== PP_5112 Zinc protease, putative, Pseudomonas putida [Q88CR8] ==

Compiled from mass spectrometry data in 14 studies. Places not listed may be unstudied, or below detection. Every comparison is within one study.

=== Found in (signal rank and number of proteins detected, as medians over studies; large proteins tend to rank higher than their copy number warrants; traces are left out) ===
- cultured cells | no. 880 of 2000 (14 studies, middle half 760 to 1000)

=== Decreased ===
- Pseudomonas putida KT2440 CRISPRi strains engineered for isoprenol production | CRISPRi PP_0368+PP_0528+PP_0812 vs control strain | 1.6-fold (n=3)
- Pseudomonas putida KT2440 cells | 50 uM PQQ vs DMSO, start-phase culture | 2-fold (n=4)